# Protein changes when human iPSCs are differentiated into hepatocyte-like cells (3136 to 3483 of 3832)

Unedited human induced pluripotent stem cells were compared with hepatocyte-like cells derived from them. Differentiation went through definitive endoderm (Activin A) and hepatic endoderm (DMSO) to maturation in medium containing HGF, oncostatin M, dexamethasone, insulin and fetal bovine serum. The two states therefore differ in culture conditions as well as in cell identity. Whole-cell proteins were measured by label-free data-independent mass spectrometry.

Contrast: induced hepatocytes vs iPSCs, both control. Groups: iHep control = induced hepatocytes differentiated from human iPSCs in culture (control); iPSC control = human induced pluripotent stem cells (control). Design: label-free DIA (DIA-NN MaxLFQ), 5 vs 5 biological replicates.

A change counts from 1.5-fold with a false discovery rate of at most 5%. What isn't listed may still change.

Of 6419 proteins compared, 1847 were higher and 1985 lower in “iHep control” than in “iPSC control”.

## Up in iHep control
Protein FAM151A (FAM151A): 1.8-fold, 5/5 agree; Huntingtin-interacting protein 1-related protein (HIP1R): 1.8-fold, 5/5 agree; Polypyrimidine tract-binding protein 3 (PTBP3): 1.8-fold, 5/5 agree; Mitochondrial fission 1 protein (FIS1): 1.8-fold, 5/5 agree; Protein FAM83B (FAM83B): 1.8-fold, 5/5 agree; NAD(P)H-hydrate epimerase (NAXE): 1.8-fold, 5/5 agree; Actin, cytoplasmic 2 (ACTG1): 1.8-fold, 5/5 agree; Protein Wnt-5b (WNT5B): 1.8-fold, 5/5 agree; Signal transducer and activator of transcription 1-alpha/beta (STAT1): 1.8-fold, 5/5 agree; Growth factor receptor-bound protein 2 (GRB2): 1.8-fold, 5/5 agree; Vacuolar protein sorting-associated protein 37A (VPS37A): 1.8-fold, 5/5 agree; Band 4.1-like protein 5 (EPB41L5): 1.8-fold, 5/5 agree; Adenosine 5'-monophosphoramidase HINT2 (HINT2): 1.8-fold, 5/5 agree; Cullin-5 (CUL5): 1.8-fold, 5/5 agree; Palmitoyltransferase ZDHHC5 (ZDHHC5): 1.8-fold, 5/5 agree; MARVEL domain-containing protein 2 (MARVELD2): 1.8-fold, 5/5 agree; A-kinase anchor protein 12 (AKAP12): 1.8-fold, 5/5 agree; Ribosomal RNA-processing protein 8 (RRP8): 1.8-fold, 5/5 agree; Band 4.1-like protein 3 (EPB41L3): 1.8-fold, 5/5 agree; Adenosine 5'-monophosphoramidase HINT3 (HINT3): 1.8-fold, 5/5 agree; Mitochondrial potassium channel ATP-binding subunit (ABCB8): 1.8-fold, 5/5 agree; SREBP regulating gene protein (SPRING1): 1.8-fold, 5/5 agree; Transcriptional regulator protein Pur-beta (PURB): 1.8-fold, 5/5 agree; Golgi phosphoprotein 3 (GOLPH3): 1.7-fold, 5/5 agree; Probable arginine--tRNA ligase, mitochondrial (RARS2): 1.7-fold, 5/5 agree; Phospholipid-transporting ATPase IF (ATP11B): 1.7-fold, 5/5 agree; GTPase NRas (NRAS): 1.7-fold, 5/5 agree.
Transcription factor SOX-15 (SOX15): 1.7-fold, 5/5 agree; Ubiquitin conjugation factor E4 A (UBE4A): 1.7-fold, 5/5 agree; Guanine nucleotide-exchange factor SEC12 (PREB): 1.7-fold, 5/5 agree; ATP synthase peripheral stalk subunit F6, mitochondrial (ATP5PF): 1.7-fold, 5/5 agree; Catenin alpha-1 (CTNNA1): 1.7-fold, 5/5 agree; AP-1 complex subunit gamma-like 2 (AP1G2): 1.7-fold, 5/5 agree; Sorting nexin-8 (SNX8): 1.7-fold, 5/5 agree; FK506-binding protein 15 (FKBP15): 1.7-fold, 5/5 agree; AP-1 complex subunit gamma-1 (AP1G1): 1.7-fold, 5/5 agree; Inositol hexakisphosphate and diphosphoinositol-pentakisphosphate kinase 2 (PPIP5K2): 1.7-fold, 5/5 agree; Thioredoxin domain-containing protein 5 (TXNDC5): 1.7-fold, 5/5 agree; Inositol hexakisphosphate kinase 1 (IP6K1): 1.7-fold, 5/5 agree; UAP56-interacting factor (FYTTD1): 1.7-fold, 5/5 agree; Protein JTB (JTB): 1.7-fold, 5/5 agree; La-related protein 7 (LARP7): 1.7-fold, 5/5 agree; Very-long-chain (3R)-3-hydroxyacyl-CoA dehydratase 3 (HACD3): 1.7-fold, 5/5 agree; Adenosine kinase (ADK): 1.7-fold, 5/5 agree; Bcl-2-like protein 1 (BCL2L1): 1.7-fold, 5/5 agree; Retrotransposon Gag-like protein 8C (RTL8C): 1.7-fold, 5/5 agree; BLOC-1-related complex subunit 6 (BORCS6): 1.7-fold, 5/5 agree; Phosphatidylinositol 4-kinase alpha (PI4KA): 1.7-fold, 5/5 agree; 3 beta-hydroxysteroid dehydrogenase/Delta 5-->4-isomerase type 1 (HSD3B1): 1.7-fold, 5/5 agree; Coiled-coil domain-containing protein 28A (CCDC28A): 1.7-fold, 5/5 agree; 26S proteasome non-ATPase regulatory subunit 9 (PSMD9): 1.7-fold, 5/5 agree; Group XIIA secretory phospholipase A2 (PLA2G12A): 1.7-fold, 5/5 agree; WD repeat-containing protein 11 (WDR11): 1.7-fold, 5/5 agree; Protein FAM91A1 (FAM91A1): 1.7-fold, 5/5 agree.
Ferrochelatase, mitochondrial (FECH): 1.7-fold, 5/5 agree; Receptor-type tyrosine-protein phosphatase kappa (PTPRK): 1.7-fold, 5/5 agree; MAP7 domain-containing protein 1 (MAP7D1): 1.7-fold, 5/5 agree; Polypeptide N-acetylgalactosaminyltransferase 2 (GALNT2): 1.7-fold, 5/5 agree; Ribonuclease T2 (RNASET2): 1.7-fold, 5/5 agree; Extracellular serine/threonine protein kinase FAM20C (FAM20C): 1.7-fold, 5/5 agree; B-cell receptor-associated protein 29 (BCAP29): 1.7-fold, 5/5 agree; Flotillin-1 (FLOT1): 1.7-fold, 5/5 agree; STE20-like serine/threonine-protein kinase (SLK): 1.7-fold, 5/5 agree; Exocyst complex component 3 (EXOC3): 1.7-fold, 5/5 agree; Trafficking protein particle complex subunit 9 (TRAPPC9): 1.7-fold, 5/5 agree; Fibronectin type III domain-containing protein 3B (FNDC3B): 1.7-fold, 5/5 agree; Heat shock 70 kDa protein 1A (HSPA1A/HSPA1B): 1.7-fold, 5/5 agree; Trafficking protein particle complex subunit 2 (TRAPPC2/TRAPPC2B): 1.7-fold, 5/5 agree; Beta-glucuronidase (GUSB): 1.7-fold, 5/5 agree; Krev interaction trapped protein 1 (KRIT1): 1.7-fold, 5/5 agree; Alpha-soluble NSF attachment protein (NAPA): 1.7-fold, 5/5 agree; ADP-ribosylation factor-like protein 5B (ARL5B): 1.7-fold, 5/5 agree; Golgin subfamily B member 1 (GOLGB1): 1.7-fold, 5/5 agree; cAMP-dependent protein kinase type I-alpha regulatory subunit (PRKAR1A): 1.7-fold, 5/5 agree; Fas-activated serine/threonine kinase (FASTK): 1.7-fold, 5/5 agree; Arginine-hydroxylase NDUFAF5, mitochondrial (NDUFAF5): 1.7-fold, 5/5 agree; Calcium/calmodulin-dependent protein kinase type II subunit gamma (CAMK2G): 1.7-fold, 5/5 agree; Sodium/potassium-transporting ATPase subunit alpha-1 (ATP1A1): 1.7-fold, 5/5 agree; Uncharacterized protein KIAA0930 (KIAA0930): 1.7-fold, 5/5 agree; Glucosamine-6-phosphate deaminase 1 (GNPDA1): 1.7-fold, 5/5 agree; Man(5)GlcNAc(2)-PP-dolichol translocation protein RFT1 (RFT1): 1.7-fold, 5/5 agree.
BCL2/adenovirus E1B 19 kDa protein-interacting protein 3 (BNIP3): 1.7-fold, 5/5 agree; Thioredoxin-related transmembrane protein 4 (TMX4): 1.7-fold, 5/5 agree; Prolyl 3-hydroxylase 1 (P3H1): 1.7-fold, 5/5 agree; Myelin protein zero-like protein 1 (MPZL1): 1.7-fold, 5/5 agree; ATP synthase peripheral stalk subunit OSCP, mitochondrial (ATP5PO): 1.7-fold, 5/5 agree; Protein phosphatase 1H (PPM1H): 1.7-fold, 5/5 agree; Death-associated protein kinase 3 (DAPK3): 1.7-fold, 5/5 agree; Discoidin, CUB and LCCL domain-containing protein 1 (DCBLD1): 1.7-fold, 5/5 agree; Malectin (MLEC): 1.7-fold, 5/5 agree; Glycerol-3-phosphate dehydrogenase, mitochondrial (GPD2): 1.7-fold, 5/5 agree; Conserved oligomeric Golgi complex subunit 6 (COG6): 1.7-fold, 5/5 agree; Dihydropyrimidinase-related protein 3 (DPYSL3): 1.7-fold, 5/5 agree; CDGSH iron-sulfur domain-containing protein 3, mitochondrial (CISD3): 1.7-fold, 5/5 agree; N-acetylglucosamine-1-phosphodiester alpha-N-acetylglucosaminidase (NAGPA): 1.7-fold, 5/5 agree; Rho guanine nucleotide exchange factor 16 (ARHGEF16): 1.7-fold, 5/5 agree; Protein FAM162A (FAM162A): 1.7-fold, 5/5 agree; Protein RER1 (RER1): 1.7-fold, 5/5 agree; Dolichyl-diphosphooligosaccharide--protein glycosyltransferase subunit STT3A (STT3A): 1.7-fold, 5/5 agree; Fumarate hydratase, mitochondrial (FH): 1.7-fold, 5/5 agree; Mitochondrial outer membrane protein SLC25A46 (SLC25A46): 1.7-fold, 5/5 agree; Beta-1,3-glucosyltransferase (B3GLCT): 1.7-fold, 5/5 agree; mRNA decay activator protein ZFP36L2 (ZFP36L2): 1.7-fold, 5/5 agree; Stromal membrane-associated protein 1 (SMAP1): 1.7-fold, 5/5 agree; V-type proton ATPase subunit d 1 (ATP6V0D1): 1.7-fold, 5/5 agree; Cdc42 effector protein 1 (CDC42EP1): 1.7-fold, 5/5 agree; Cytochrome c1, heme protein, mitochondrial (CYC1): 1.7-fold, 5/5 agree; Vacuolar protein sorting-associated protein 45 (VPS45): 1.7-fold, 5/5 agree.
Protein FAM234A (FAM234A): 1.7-fold, 5/5 agree; Nicastrin (NCSTN): 1.7-fold, 5/5 agree; Cytochrome b-c1 complex subunit Rieske, mitochondrial (UQCRFS1): 1.7-fold, 5/5 agree; Protein FAM83H (FAM83H): 1.7-fold, 4/4 agree; Interferon gamma receptor 1 (IFNGR1): 1.7-fold, 5/5 agree; Flotillin-2 (FLOT2): 1.7-fold, 5/5 agree; Ribosome maturation protein SBDS (SBDS): 1.7-fold, 5/5 agree; CDGSH iron-sulfur domain-containing protein 1 (CISD1): 1.7-fold, 5/5 agree; 7-dehydrocholesterol reductase (DHCR7): 1.7-fold, 5/5 agree; Uncharacterized protein FLJ45252 (Q6ZSR9): 1.7-fold, 5/5 agree; F-box/LRR-repeat protein 15 (FBXL15): 1.7-fold, 4/4 agree; UDP-N-acetylglucosamine transferase subunit ALG13 (ALG13): 1.7-fold, 5/5 agree; Cytochrome b-c1 complex subunit 2, mitochondrial (UQCRC2): 1.7-fold, 5/5 agree; Phosphatidylserine lipase ABHD16A (ABHD16A): 1.7-fold, 5/5 agree; Peflin (PEF1): 1.7-fold, 5/5 agree; Phosphatidylinositol-3,5-bisphosphate 3-phosphatase MTMR6 (MTMR6): 1.7-fold, 5/5 agree; E3 ubiquitin-protein ligase RNFT1 (RNFT1): 1.7-fold, 5/5 agree; Matrix metalloproteinase-14 (MMP14): 1.7-fold, 5/5 agree; Oxygen-dependent coproporphyrinogen-III oxidase, mitochondrial (CPOX): 1.7-fold, 5/5 agree; Bifunctional UDP-N-acetylglucosamine 2-epimerase/N-acetylmannosamine kinase (GNE): 1.7-fold, 4/4 agree; TBC1 domain family member 23 (TBC1D23): 1.7-fold, 5/5 agree; Brefeldin A-inhibited guanine nucleotide-exchange protein 2 (ARFGEF2): 1.7-fold, 5/5 agree; Serine/threonine-protein phosphatase 2A 56 kDa regulatory subunit alpha isoform (PPP2R5A): 1.7-fold, 5/5 agree; Pterin-4-alpha-carbinolamine dehydratase 2 (PCBD2): 1.7-fold, 3/3 agree; Leucine-rich repeat-containing protein 59 (LRRC59): 1.7-fold, 5/5 agree; Rab GDP dissociation inhibitor alpha (GDI1): 1.7-fold, 5/5 agree; Alpha-ketoglutarate dehydrogenase component 4 (KGD4): 1.7-fold, 5/5 agree.
ADP-ribosylation factor-binding protein GGA3 (GGA3): 1.7-fold, 5/5 agree; RNA-binding protein Musashi homolog 2 (MSI2): 1.7-fold, 5/5 agree; AP-2 complex subunit sigma (AP2S1): 1.7-fold, 5/5 agree; Cytochrome b-c1 complex subunit 9 (UQCR10): 1.7-fold, 3/3 agree; Septin-10 (SEPTIN10): 1.7-fold, 5/5 agree; Heat shock protein beta-1 (HSPB1): 1.7-fold, 5/5 agree; Clathrin light chain B (CLTB): 1.7-fold, 5/5 agree; Deoxyribonuclease-2-alpha (DNASE2): 1.7-fold, 5/5 agree; WD repeat and FYVE domain-containing protein 1 (WDFY1): 1.7-fold, 5/5 agree; Cytochrome b-c1 complex subunit 6, mitochondrial (UQCRH): 1.7-fold, 5/5 agree; Alpha-aminoadipic semialdehyde dehydrogenase (ALDH7A1): 1.7-fold, 5/5 agree; Probable E3 ubiquitin-protein ligase HERC4 (HERC4): 1.7-fold, 5/5 agree; Glutamate--cysteine ligase catalytic subunit (GCLC): 1.7-fold, 5/5 agree; Amyloid beta precursor protein binding family B member 1 (APBB1): 1.7-fold, 5/5 agree; Clathrin heavy chain 1 (CLTC): 1.7-fold, 5/5 agree; Vesicle transport through interaction with t-SNAREs homolog 1A (VTI1A): 1.7-fold, 5/5 agree; Glia-derived nexin (SERPINE2): 1.7-fold, 5/5 agree; Xaa-Pro aminopeptidase 1 (XPNPEP1): 1.7-fold, 5/5 agree; Junction plakoglobin (JUP): 1.7-fold, 5/5 agree; Dolichyl-diphosphooligosaccharide--protein glycosyltransferase subunit 1 (RPN1): 1.7-fold, 5/5 agree; Golgi integral membrane protein 4 (GOLIM4): 1.7-fold, 5/5 agree; Engulfment and cell motility protein 2 (ELMO2): 1.7-fold, 5/5 agree; ADP-dependent glucokinase (ADPGK): 1.7-fold, 5/5 agree; Formylglycine-generating enzyme (SUMF1): 1.7-fold, 5/5 agree; CDK5 regulatory subunit-associated protein 3 (CDK5RAP3): 1.7-fold, 5/5 agree; EH domain-containing protein 2 (EHD2): 1.7-fold, 5/5 agree; THO complex subunit 5 (THOC5): 1.7-fold, 5/5 agree.
Transmembrane 9 superfamily member 1 (TM9SF1): 1.6-fold, 5/5 agree; Tumor protein D52 (TPD52): 1.6-fold, 5/5 agree; All trans-polyprenyl-diphosphate synthase PDSS2 (PDSS2): 1.6-fold, 5/5 agree; Protein YIPF3 (YIPF3): 1.6-fold, 5/5 agree; Probable E3 ubiquitin-protein ligase HECTD4 (HECTD4): 1.6-fold, 5/5 agree; CD63 antigen (CD63): 1.6-fold, 5/5 agree; Serine/threonine-protein kinase 11-interacting protein (STK11IP): 1.6-fold, 5/5 agree; Ephrin-B1 (EFNB1): 1.6-fold, 5/5 agree; 5'-AMP-activated protein kinase subunit gamma-1 (PRKAG1): 1.6-fold, 5/5 agree; NBAS subunit of NRZ tethering complex (NBAS): 1.6-fold, 5/5 agree; Probable proline--tRNA ligase, mitochondrial (PARS2): 1.6-fold, 5/5 agree; Vesicle-fusing ATPase (NSF): 1.6-fold, 5/5 agree.

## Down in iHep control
ATP-dependent RNA helicase DHX30 (DHX30): 1.7-fold, 5/5 agree; Ras GTPase-activating protein nGAP (RASAL2): 1.7-fold, 3/3 agree; Calcium-regulated heat-stable protein 1 (CARHSP1): 1.7-fold, 5/5 agree; GRB10-interacting GYF protein 2 (GIGYF2): 1.7-fold, 5/5 agree; Uridine-cytidine kinase-like 1 (UCKL1): 1.7-fold, 3/3 agree; Zinc finger FYVE domain-containing protein 21 (ZFYVE21): 1.7-fold, 2/2 agree; 5'-nucleotidase domain-containing protein 1 (NT5DC1): 1.7-fold, 5/5 agree; DnaJ homolog subfamily A member 2 (DNAJA2): 1.7-fold, 5/5 agree; mRNA turnover protein 4 homolog (MRTO4): 1.7-fold, 4/4 agree; Nuclear pore complex protein Nup107 (NUP107): 1.7-fold, 5/5 agree; BRO1 domain-containing protein BROX (BROX): 1.7-fold, 4/4 agree; Pumilio homolog 1 (PUM1): 1.7-fold, 5/5 agree; Nuclear pore complex protein Nup160 (NUP160): 1.7-fold, 5/5 agree; C2 domain-containing protein 5 (C2CD5): 1.7-fold, 5/5 agree; Transcription initiation factor TFIID subunit 4 (TAF4): 1.7-fold, 5/5 agree; Testis-expressed protein 10 (TEX10): 1.7-fold, 5/5 agree; Zinc finger protein ubi-d4 (DPF2): 1.7-fold, 5/5 agree; Retinoblastoma-binding protein 5 (RBBP5): 1.7-fold, 5/5 agree; Mitochondrial mRNA pseudouridine synthase RPUSD3 (RPUSD3): 1.7-fold, 5/5 agree; Immunoglobulin superfamily member 8 (IGSF8): 1.7-fold, 5/5 agree; RNA-binding protein 26 (RBM26): 1.7-fold, 5/5 agree; CXXC-type zinc finger protein 1 (CXXC1): 1.7-fold, 5/5 agree.
BRCA1-A complex subunit RAP80 (UIMC1): 1.7-fold, 5/5 agree; Thioredoxin-related transmembrane protein 1 (TMX1): 1.7-fold, 5/5 agree; Mediator of RNA polymerase II transcription subunit 4 (MED4): 1.7-fold, 5/5 agree; Complement decay-accelerating factor (CD55): 1.7-fold, 4/4 agree; UDP-N-acetylhexosamine pyrophosphorylase-like protein 1 (UAP1L1): 1.7-fold, 2/2 agree; U4/U6 small nuclear ribonucleoprotein Prp3 (PRPF3): 1.7-fold, 5/5 agree; 17S U2 SnRNP complex component HTATSF1 (HTATSF1): 1.7-fold, 5/5 agree; WW domain-containing adapter protein with coiled-coil (WAC): 1.7-fold, 5/5 agree; Exostosin-like 3 (EXTL3): 1.7-fold, 4/4 agree; Cyclin-dependent kinase 7 (CDK7): 1.7-fold, 5/5 agree; Transmembrane protein 59 (TMEM59): 1.7-fold, 5/5 agree; Splicing factor 3A subunit 3 (SF3A3): 1.7-fold, 5/5 agree; Eukaryotic translation initiation factor 3 subunit M (EIF3M): 1.7-fold, 5/5 agree; Immunoglobulin-binding protein 1 (IGBP1): 1.7-fold, 5/5 agree; RRP15-like protein (RRP15): 1.7-fold, 2/2 agree; Eukaryotic translation initiation factor 3 subunit H (EIF3H): 1.7-fold, 5/5 agree; Eukaryotic translation initiation factor 3 subunit F (EIF3F): 1.7-fold, 5/5 agree; Histone H1.5 (H1-5): 1.7-fold, 5/5 agree; Cadherin EGF LAG seven-pass G-type receptor 2 (CELSR2): 1.7-fold, 4/4 agree; Ras association domain-containing protein 7 (RASSF7): 1.7-fold, 5/5 agree; Proteasome assembly chaperone 4 (PSMG4): 1.7-fold, 5/5 agree; Nuclear pore complex protein Nup98-Nup96 (NUP98): 1.7-fold, 5/5 agree.
Proline dehydrogenase 1, mitochondrial (PRODH): 1.7-fold, 5/5 agree; Acetyl-CoA acetyltransferase, cytosolic (ACAT2): 1.7-fold, 5/5 agree; Putative GTP-binding protein 6 (GTPBP6): 1.7-fold, 5/5 agree; Lysine--tRNA ligase (KARS1): 1.7-fold, 5/5 agree; Probable E3 ubiquitin-protein ligase TRIML2 (TRIML2): 1.7-fold, 2/2 agree; Exosome complex component RRP43 (EXOSC8): 1.7-fold, 5/5 agree; Histone-arginine methyltransferase CARM1 (CARM1): 1.7-fold, 5/5 agree; Mediator of RNA polymerase II transcription subunit 24 (MED24): 1.7-fold, 5/5 agree; Transcriptional repressor protein YY1 (YY1): 1.7-fold, 5/5 agree; ATP-dependent RNA helicase DHX29 (DHX29): 1.7-fold, 5/5 agree; Mothers against decapentaplegic homolog 1 (SMAD1): 1.7-fold, 2/2 agree; Mediator of RNA polymerase II transcription subunit 15 (MED15): 1.7-fold, 5/5 agree; Ephrin type-B receptor 2 (EPHB2): 1.7-fold, 5/5 agree; GTP-binding protein 4 (GTPBP4): 1.7-fold, 5/5 agree; ATPase family gene 2 protein homolog A (AFG2A): 1.7-fold, 4/4 agree; 7SK snRNA methylphosphate capping enzyme (MEPCE): 1.7-fold, 5/5 agree; Ribosomal biogenesis protein LAS1L (LAS1L): 1.7-fold, 5/5 agree; DNA topoisomerase 1 (TOP1): 1.7-fold, 5/5 agree; Methionine aminopeptidase 2 (METAP2): 1.7-fold, 5/5 agree; Protein CUSTOS (CUSTOS): 1.6-fold, 5/5 agree; PAX-interacting protein 1 (PAXIP1): 1.6-fold, 3/3 agree; Ran-binding protein 6 (RANBP6): 1.6-fold, 4/4 agree.
Zinc finger protein 672 (ZNF672): 1.6-fold, 2/2 agree; Heat shock cognate 71 kDa protein (HSPA8): 1.6-fold, 5/5 agree; Large ribosomal subunit protein uL2 (RPL8): 1.6-fold, 5/5 agree; Elongation factor Ts, mitochondrial (TSFM): 1.6-fold, 5/5 agree; Complement component 1 Q subcomponent-binding protein, mitochondrial (C1QBP): 1.6-fold, 5/5 agree; DnaJ homolog subfamily C member 8 (DNAJC8): 1.6-fold, 5/5 agree; Germinal-center associated nuclear protein (MCM3AP): 1.6-fold, 5/5 agree; Collagen alpha-1(XXII) chain (COL22A1): 1.6-fold, 5/5 agree; Histone H1.10 (H1-10): 1.6-fold, 5/5 agree; Large ribosomal subunit protein uL4 (RPL4): 1.6-fold, 5/5 agree; Alanine--tRNA ligase, cytoplasmic (AARS1): 1.6-fold, 5/5 agree; TRAF-type zinc finger domain-containing protein 1 (TRAFD1): 1.6-fold, 5/5 agree; Spatacsin (SPG11): 1.6-fold, 3/3 agree; Integrator complex subunit 8 (INTS8): 1.6-fold, 2/2 agree; Large ribosomal subunit protein uL6 (RPL9): 1.6-fold, 5/5 agree; Probable ATP-dependent RNA helicase DDX47 (DDX47): 1.6-fold, 5/5 agree; DNA-directed RNA polymerases I, II, and III subunit RPABC1 (POLR2E): 1.6-fold, 5/5 agree; Extended synaptotagmin-1 (ESYT1): 1.6-fold, 5/5 agree; Phosphoinositide 3-kinase regulatory subunit 4 (PIK3R4): 1.6-fold, 5/5 agree; Small ribosomal subunit protein eS21 (RPS21): 1.6-fold, 5/5 agree; Small ribosomal subunit protein eS6 (RPS6): 1.6-fold, 5/5 agree; Lysine-specific demethylase 3B (KDM3B): 1.6-fold, 5/5 agree.
Muskelin (MKLN1): 1.6-fold, 5/5 agree; Monocarboxylate transporter 1 (SLC16A1): 1.6-fold, 5/5 agree; Unconventional prefoldin RPB5 interactor 1 (URI1): 1.6-fold, 5/5 agree; AT-rich interactive domain-containing protein 1B (ARID1B): 1.6-fold, 4/4 agree; RNA-binding protein 3 (RBM3): 1.6-fold, 5/5 agree; Ribonucleoprotein PTB-binding 1 (RAVER1): 1.6-fold, 5/5 agree; Glycogen synthase kinase-3 alpha (GSK3A): 1.6-fold, 4/4 agree; Large ribosomal subunit protein uL15 (RPL27A): 1.6-fold, 5/5 agree; Nuclear pore complex protein Nup205 (NUP205): 1.6-fold, 5/5 agree; E3 ubiquitin-protein ligase BRE1B (RNF40): 1.6-fold, 5/5 agree; Ankyrin repeat domain-containing protein 17 (ANKRD17): 1.6-fold, 5/5 agree; Nuclear respiratory factor 1 (NRF1): 1.6-fold, 5/5 agree; CTD small phosphatase-like protein 2 (CTDSPL2): 1.6-fold, 4/4 agree; 28S rRNA (cytosine(4447)-C(5))-methyltransferase (NOP2): 1.6-fold, 5/5 agree; Amyloid beta precursor protein binding family B member 2 (APBB2): 1.6-fold, 5/5 agree; U3 small nucleolar RNA-associated protein 15 homolog (UTP15): 1.6-fold, 3/3 agree; ATP-dependent RNA helicase DHX8 (DHX8): 1.6-fold, 5/5 agree; Oligoribonuclease, mitochondrial (REXO2): 1.6-fold, 5/5 agree; Exosome complex component RRP42 (EXOSC7): 1.6-fold, 5/5 agree; WD repeat-containing protein 5 (WDR5): 1.6-fold, 5/5 agree; Sorcin (SRI): 1.6-fold, 5/5 agree; Inner nuclear membrane protein Man1 (LEMD3): 1.6-fold, 5/5 agree.
RNA polymerase II elongation factor ELL (ELL): 1.6-fold, 5/5 agree; Large ribosomal subunit protein eL30 (RPL30): 1.6-fold, 5/5 agree; Peptidyl-prolyl cis-trans isomerase-like 3 (PPIL3): 1.6-fold, 2/2 agree; Eukaryotic translation initiation factor 2D (EIF2D): 1.6-fold, 5/5 agree; Adenomatous polyposis coli protein (APC): 1.6-fold, 5/5 agree; Histone H2A type 1-B/E (H2AC4/H2AC25): 1.6-fold, 5/5 agree; Large ribosomal subunit protein uL30 (RPL7): 1.6-fold, 5/5 agree; RNA-binding protein with multiple splicing (RBPMS): 1.6-fold, 5/5 agree; Serine/threonine-protein kinase PAK 4 (PAK4): 1.6-fold, 5/5 agree; Eukaryotic translation initiation factor 5B (EIF5B): 1.6-fold, 5/5 agree; Nucleolar protein 6 (NOL6): 1.6-fold, 5/5 agree; Putative RNA polymerase II subunit B1 CTD phosphatase RPAP2 (RPAP2): 1.6-fold, 5/5 agree; Telomerase RNA component interacting RNase (TRIR): 1.6-fold, 5/5 agree; RNA polymerase II subunit A C-terminal domain phosphatase SSU72 (SSU72): 1.6-fold, 5/5 agree; ATP synthase mitochondrial F1 complex assembly factor 1 (ATPAF1): 1.6-fold, 5/5 agree; Polyadenylate-binding protein 1 (PABPC1): 1.6-fold, 5/5 agree; DNA-directed RNA polymerase III subunit RPC5 (POLR3E): 1.6-fold, 5/5 agree; CBY1-interacting BAR domain-containing protein 1 (CIBAR1): 1.6-fold, 5/5 agree; RNA-binding protein 12 (RBM12): 1.6-fold, 5/5 agree; Lysine-specific demethylase 6A (KDM6A): 1.6-fold, 5/5 agree; U2 snRNP-associated SURP motif-containing protein (U2SURP): 1.6-fold, 5/5 agree; SURP and G-patch domain-containing protein 2 (SUGP2): 1.6-fold, 5/5 agree.
Ras-related protein Rab-31 (RAB31): 1.6-fold, 4/4 agree; CTTNBP2 N-terminal-like protein (CTTNBP2NL): 1.6-fold, 5/5 agree; Histone-lysine N-methyltransferase 2C (KMT2C): 1.6-fold, 5/5 agree; Protein FAM98A (FAM98A): 1.6-fold, 5/5 agree; MMS19 nucleotide excision repair protein homolog (MMS19): 1.6-fold, 5/5 agree; Cullin-4A (CUL4A): 1.6-fold, 5/5 agree; Bromodomain-containing protein 8 (BRD8): 1.6-fold, 5/5 agree; RNA-binding protein 25 (RBM25): 1.6-fold, 5/5 agree; Mothers against decapentaplegic homolog 5 (SMAD5): 1.6-fold, 5/5 agree; Nuclear receptor corepressor 2 (NCOR2): 1.6-fold, 5/5 agree; Glypican-1 (GPC1): 1.6-fold, 5/5 agree; Peptidyl-tRNA hydrolase 2, mitochondrial (PTRH2): 1.6-fold, 5/5 agree; Protein O-glucosyltransferase 2 (POGLUT2): 1.6-fold, 5/5 agree; Syntaxin-18 (STX18): 1.6-fold, 5/5 agree; Valine--tRNA ligase (VARS1): 1.6-fold, 5/5 agree; E3 ubiquitin-protein ligase MIB1 (MIB1): 1.6-fold, 5/5 agree; Nucleoporin Nup43 (NUP43): 1.6-fold, 5/5 agree; Transforming acidic coiled-coil-containing protein 2 (TACC2): 1.6-fold, 5/5 agree; Mitochondrial assembly of ribosomal large subunit protein 1 (MALSU1): 1.6-fold, 5/5 agree; Angio-associated migratory cell protein (AAMP): 1.6-fold, 5/5 agree; Sorting nexin-18 (SNX18): 1.6-fold, 5/5 agree; PIH1 domain-containing protein 1 (PIH1D1): 1.6-fold, 5/5 agree.
Large ribosomal subunit protein eL21 (RPL21): 1.6-fold, 5/5 agree; GTPase Era, mitochondrial (ERAL1): 1.6-fold, 5/5 agree; Arf-GAP with coiled-coil, ANK repeat and PH domain-containing protein 2 (ACAP2): 1.6-fold, 4/4 agree; Cellular retinoic acid-binding protein 2 (CRABP2): 1.6-fold, 5/5 agree; Zinc finger protein 644 (ZNF644): 1.6-fold, 4/4 agree; Cytochrome c oxidase subunit 7C, mitochondrial (COX7C): 1.6-fold, 5/5 agree; HAUS augmin-like complex subunit 5 (HAUS5): 1.6-fold, 3/3 agree; Nucleoporin NUP35 (NUP35): 1.6-fold, 5/5 agree; Solute carrier family 25 member 33 (SLC25A33): 1.6-fold, 5/5 agree; Tyrosine-protein kinase Lyn (LYN): 1.6-fold, 5/5 agree; E3 ubiquitin-protein ligase RBBP6 (RBBP6): 1.6-fold, 5/5 agree; Ubiquitin carboxyl-terminal hydrolase 9X (USP9X): 1.6-fold, 5/5 agree; Nucleoprotein TPR (TPR): 1.6-fold, 5/5 agree; Large ribosomal subunit protein uL22 (RPL17): 1.6-fold, 5/5 agree; Large ribosomal subunit protein bL19m (MRPL19): 1.6-fold, 5/5 agree; Large ribosomal subunit protein eL33 (RPL35A): 1.6-fold, 5/5 agree; DNA-dependent protein kinase catalytic subunit (PRKDC): 1.6-fold, 5/5 agree; Disheveled-associated activator of morphogenesis 1 (DAAM1): 1.6-fold, 5/5 agree; CLIP-associating protein 1 (CLASP1): 1.6-fold, 5/5 agree; 2-hydroxyacylsphingosine 1-beta-galactosyltransferase (UGT8): 1.6-fold, 5/5 agree.